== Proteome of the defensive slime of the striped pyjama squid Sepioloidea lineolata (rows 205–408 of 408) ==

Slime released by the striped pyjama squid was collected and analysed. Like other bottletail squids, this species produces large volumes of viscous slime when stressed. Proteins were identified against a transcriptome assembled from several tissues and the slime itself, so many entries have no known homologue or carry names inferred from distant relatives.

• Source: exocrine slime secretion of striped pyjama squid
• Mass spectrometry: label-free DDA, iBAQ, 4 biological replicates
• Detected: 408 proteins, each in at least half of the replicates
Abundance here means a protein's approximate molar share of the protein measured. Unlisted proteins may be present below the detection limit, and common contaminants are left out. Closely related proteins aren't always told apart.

id	protein	share (ppm)	found_in
m.17956	60S ribosomal protein L8	8.1	2/4
m.33401	40S ribosomal protein S13	7.8	3/4
m.45781	Serine/arginine-rich splicing factor 2	7.7	3/4
m.40350	Uncharacterized oxidoreductase At1g06690, chloroplastic	7.4	4/4
m.46909	Apolipophorins	7	4/4
m.33860	T-complex protein 1 subunit epsilon	6.9	2/4
m.2700	Fatty acid-binding protein, heart	6.9	2/4
m.50960	Protocadherin Fat 4	6.7	4/4
m.39770	Guanine nucleotide-binding protein subunit beta	6.6	3/4
m.33020	60 kDa heat shock protein, mitochondrial	6.5	3/4
m.37160	Heterogeneous nuclear ribonucleoprotein U-like protein 1	6.5	4/4
m.30433	Phosphoacetylglucosamine mutase {ECO:0000305}	6.4	3/4
m.22094	Dolichyl-diphosphooligosaccharide--protein glycosyltransferase subunit 1	6.4	3/4
m.9798	60S ribosomal protein L13	6.1	4/4
m.36609	Glutamine--tRNA ligase	6.1	4/4
m.20516	Fucose mutarotase	6	2/4
m.18634		6	2/4
m.46204	Methylmalonic aciduria and homocystinuria type C protein homolog	6	4/4
m.22165	Acetyl-coenzyme A synthetase, cytoplasmic	6	2/4
m.39355		5.9	3/4
m.7820		5.9	3/4
m.14601	F-actin-capping protein subunit beta	5.7	2/4
m.34695	Ubiquitin-like modifier-activating enzyme 1	5.7	4/4
m.13290	Proteasome subunit alpha type-2	5.5	4/4
m.42191	Protein DD3-3	5.5	3/4
m.11669	Dipeptidase 1	5.4	2/4
m.49775	Alpha-centractin	5.4	2/4
m.23177	Kunitz-type serine protease inhibitor Vur-KIn	5.3	2/4
m.30239	Myelin expression factor 2	5.2	2/4
m.21104	Elongation factor 1-delta	5.1	4/4
m.45743	C3 and PZP-like alpha-2-macroglobulin domain-containing protein 8	5	3/4
m.49904	Titin	5	3/4
m.42811	Trifunctional enzyme subunit alpha, mitochondrial	5	3/4
m.13680	Actin-interacting protein 1	4.9	2/4
m.38047	V-type proton ATPase subunit B	4.9	2/4
m.12278	Anoctamin-6	4.9	2/4
m.29866	Putative uncharacterized oxidoreductase YDR541C	4.9	2/4
m.22475	WSC domain-containing protein 2	4.7	3/4
m.22907	Calpain-9	4.6	2/4
m.11108	40S ribosomal protein SA {ECO:0000255	4.6	4/4
m.3302	Basement membrane-specific heparan sulfate proteoglycan core protein	4.6	3/4
m.27310	Epididymal secretory glutathione peroxidase	4.5	2/4
m.3915	Tyrosine--tRNA ligase, cytoplasmic	4.4	3/4
m.50709	Sodium/potassium-transporting ATPase subunit alpha	4.4	4/4
m.40668	Aminoacylase-1B	4.3	4/4
m.19096	Nucleoside diphosphate kinase	4.3	2/4
m.20216	60S ribosomal protein L9	4.3	4/4
m.16076	Acid ceramidase	4.3	2/4
m.18855	Flotillin-2	4.2	2/4
m.42885	1-phosphatidylinositol 4,5-bisphosphate phosphodiesterase eta-2	4.2	2/4
m.36742	Mannose-6-phosphate isomerase	4.2	2/4
m.23960	GTP-binding nuclear protein Ran	4.2	3/4
m.16258	Sodium/potassium-transporting ATPase subunit beta-1	4.2	2/4
m.5772	Proteasome subunit beta type-3	4.1	2/4
m.36846	Pyrroline-5-carboxylate reductase 3	4.1	3/4
m.10054	Eukaryotic translation initiation factor 4E	3.9	2/4
m.14469	Actin-related protein 2	3.9	2/4
m.42315	High mobility group protein B3	3.9	2/4
m.46154	Succinyl-CoA ligase	3.9	3/4
m.24733	Aminoacyl tRNA synthase complex-interacting multifunctional protein 1	3.8	2/4
m.47277	Clathrin heavy chain 1	3.7	3/4
m.46885	Titin	3.7	2/4
m.43384	78 kDa glucose-regulated protein	3.7	3/4
m.25603	ATP-citrate synthase	3.7	3/4
m.60855	Alpha-N-acetylglucosaminidase	3.6	2/4
m.1504	Arachidonate 5-lipoxygenase	3.6	2/4
m.7826	Peptidase inhibitor R3HDML	3.6	2/4
m.10319	Fructose-1,6-bisphosphatase isozyme 2	3.6	2/4
m.3898	Histidine triad nucleotide-binding protein 2, mitochondrial	3.6	3/4
m.20639	Disks large 1 tumor suppressor protein	3.5	2/4
m.3890	Acyl-coenzyme A thioesterase 9, mitochondrial	3.3	4/4
m.19243	Saxiphilin	3.3	3/4
m.39929	Acyl-CoA-binding protein	3.2	2/4
m.38997		3.2	4/4
m.33133	3-ketoacyl-CoA thiolase, mitochondrial	3.2	3/4
m.46783	Guanine nucleotide-binding protein G(I)/G(S)/G(O) subunit gamma-12	3.1	2/4
m.46636		3.1	4/4
m.22605	Adenylyl cyclase-associated protein 2	3.1	4/4
m.35608	Calmodulin	3.1	3/4
m.27360	60S ribosomal protein L10	3	3/4
m.28756	Cathepsin L	3	3/4
m.34155	Protein scribble homolog	2.7	2/4
m.24471	Glyoxylate reductase/hydroxypyruvate reductase	2.7	2/4
m.33410	Ribonuclease UK114	2.7	2/4
m.30599	Poly(ADP-ribose) glycohydrolase ARH3	2.6	3/4
m.26641		2.5	2/4
m.28186	Ras-related protein Rab-14	2.5	2/4
m.50740	Uncharacterized protein TM_0508	2.5	4/4
m.37584	Peptidyl-prolyl cis-trans isomerase	2.5	2/4
m.42663	MAGUK p55 subfamily member 6	2.5	3/4
m.31125	Filamin-B	2.4	2/4
m.38124	Eukaryotic translation initiation factor 5B	2.4	2/4
m.49087	Chitotriosidase-1	2.4	3/4
m.13119	Glycine--tRNA ligase	2.4	2/4
m.43207	Double-stranded RNA-specific editase 1	2.4	2/4
m.14391	40S ribosomal protein S19	2.3	2/4
m.37049	Stereocilin	2.3	3/4
m.19054	Transitional endoplasmic reticulum ATPase	2.3	2/4
m.15819	Peptidyl-prolyl cis-trans isomerase FKBP14	2.3	3/4
m.20087	Dipeptidyl peptidase 3	2.3	2/4
m.34821	UDP-N-acetylhexosamine pyrophosphorylase	2.3	2/4
m.37578	Heat shock cognate 71 kDa protein	2.1	2/4
m.38143	Insulin-degrading enzyme	2.1	3/4
m.18244	Nicotinamide phosphoribosyltransferase	2.1	3/4
m.19432	40S ribosomal protein S2	2.1	2/4
m.54944	Titin	2.1	3/4
m.49145	S-adenosylmethionine synthase isoform type-2	2.1	3/4
m.28789	Lissencephaly-1 homolog {ECO:0000255	2.1	3/4
m.37549		2	3/4
m.15942	ATP synthase subunit O, mitochondrial	2	2/4
m.34200	Gelsolin-like protein 2	2	2/4
m.38977	T-complex protein 1 subunit beta	1.9	2/4
m.45820	Dynamin-1	1.9	2/4
m.35802	Elongation factor 2	1.8	3/4
m.5721	Ras-related protein Rab-8A	1.8	3/4
m.35293	Protein-glutamine gamma-glutamyltransferase K	1.8	3/4
m.36651	Syntaxin-binding protein 1	1.8	2/4
m.38086	Coronin-1C	1.8	2/4
m.958	Dystonin	1.7	2/4
m.25230	Stress-70 protein, mitochondrial	1.7	2/4
m.42775	ATP-dependent RNA helicase A	1.6	3/4
m.41582	Heat shock protein HSP 90-alpha	1.6	3/4
m.50747		1.5	2/4
m.52171	Thioredoxin domain-containing protein 17	1.5	2/4
m.30523	Calmodulin	1.4	2/4
m.41748	Unconventional myosin-VI	1.3	2/4
m.45490	Microtubule-associated protein futsch	1.3	3/4
m.40681	Inorganic pyrophosphatase	1.3	2/4
m.32332	EH domain-containing protein 1 {ECO:0000305}	1.3	3/4
m.28714	Endoplasmin	1.3	2/4
m.5929	Apolipoprotein B-100	1.3	2/4
m.48247	DNA-dependent protein kinase catalytic subunit	1.3	3/4
m.4666	Titin	1.3	4/4
m.21900	Asparagine--tRNA ligase, cytoplasmic	1.2	3/4
m.21532	Histidine--tRNA ligase, cytoplasmic	1.2	2/4
m.38729	Collagen alpha-1(IV) chain	1.2	2/4
m.24424	60S ribosomal protein L30	1.2	2/4
m.40348	Cytochrome c	1.1	2/4
m.33471	Cystathionine gamma-lyase	1.1	2/4
m.35700	Alpha-N-acetylglucosaminidase	1.1	2/4
m.30373	Heterogeneous nuclear ribonucleoprotein K	1.1	2/4
m.46360	GTP-binding protein SAR1b	1.1	2/4
m.7049	Aspartate aminotransferase, mitochondrial	1	2/4
m.17647	Retinal dehydrogenase 2	0.95	2/4
m.27377	Dematin	0.91	3/4
m.20910		0.9	2/4
m.36823	Protein disulfide-isomerase A5	0.9	2/4
m.32591	Ryanodine receptor	0.9	2/4
m.41671	Prosaposin	0.83	3/4
m.36406	Probable metabotropic glutamate receptor mgl-1	0.81	2/4
m.8469	Major vault protein {ECO:0000312	0.81	3/4
m.25860	Proteasome subunit alpha type-6	0.81	2/4
m.52940	Cytoplasmic dynein 1 heavy chain 1	0.8	2/4
m.24514	26S protease regulatory subunit 6A	0.78	2/4
m.41071	Glutamine synthetase	0.78	2/4
m.61275	Anoctamin-5	0.78	2/4
m.46444	Protein asteroid homolog 1	0.68	2/4
m.17884	60S ribosomal protein L21	0.63	2/4
m.17748	60S ribosomal protein L7	0.62	2/4
m.46102	von Willebrand factor D and EGF domain-containing protein	0.57	3/4
m.43663	Titin	0.57	4/4
m.22764	Sorbitol dehydrogenase	0.55	2/4
m.4654	Elongation factor 1-gamma	0.55	2/4
m.36327	O-methyltransferase MdmC	0.54	2/4
m.35041	Regucalcin	0.54	2/4
m.14929	1-phosphatidylinositol 4,5-bisphosphate phosphodiesterase delta-4	0.53	2/4
m.36162	Vacuolar protein sorting-associated protein 35	0.53	2/4
m.7697	Moesin	0.51	4/4
m.29155	Glycogen phosphorylase, brain form	0.49	3/4
m.19506	Sorting nexin-2	0.48	2/4
m.24099	Methionine--tRNA ligase, cytoplasmic	0.47	2/4
m.49620	Ankyrin-2	0.45	2/4
m.47422	Glutaredoxin-3	0.43	2/4
m.19378	Lysine--tRNA ligase	0.42	3/4
m.12398		0.39	3/4
m.28927	Coatomer subunit alpha	0.37	3/4
m.41481	Lysosomal protective protein	0.37	2/4
m.32552	Probable proline--tRNA ligase, mitochondrial	0.33	2/4
m.61107	L-threonine 3-dehydrogenase, mitochondrial	0.33	2/4
m.7291	3-hydroxyacyl-CoA dehydrogenase type-2	0.31	4/4
m.15243	ADP-ribose pyrophosphatase, mitochondrial	0.28	2/4
m.49075	Interferon-induced GTP-binding protein MxA	0.27	3/4
m.61175	Proline dehydrogenase 1, mitochondrial	0.27	2/4
m.22961	Arsenite methyltransferase	0.25	2/4
m.44745	Calnexin	0.25	2/4
m.17449	Disks large homolog 1	0.24	2/4
m.18737	Transaldolase	0.23	2/4
m.35772	Enolase-phosphatase E1 {ECO:0000255	0.23	2/4
m.17691	Gigasin-6 {ECO:0000303	0.22	2/4
m.34249	T-complex protein 1 subunit gamma	0.22	2/4
m.27299	Calumenin	0.21	2/4
m.46481	Arginine--tRNA ligase, cytoplasmic	0.21	2/4
m.60031	Ribosomal protein S6 kinase alpha-3	0.18	2/4
m.27479	Kinesin heavy chain	0.16	2/4
m.41853	MAM and LDL-receptor class A domain-containing protein 1	0.11	2/4
m.8827	Dolichyl-diphosphooligosaccharide--protein glycosyltransferase subunit 2	0.094	2/4
m.33859	Wolframin	0.077	2/4
m.24505	NADH dehydrogenase	0.067	2/4
m.17588	60S ribosomal protein L7a	0.041	2/4
m.36599	Tropomodulin-1	0.039	2/4
m.35744	Metabotropic glutamate receptor 3	0.037	2/4
m.26921	O-acetyl-ADP-ribose deacetylase MACROD2	0.035	2/4
m.23212	Vinculin	0.027	2/4
m.18670	Neurexin-4	0.014	2/4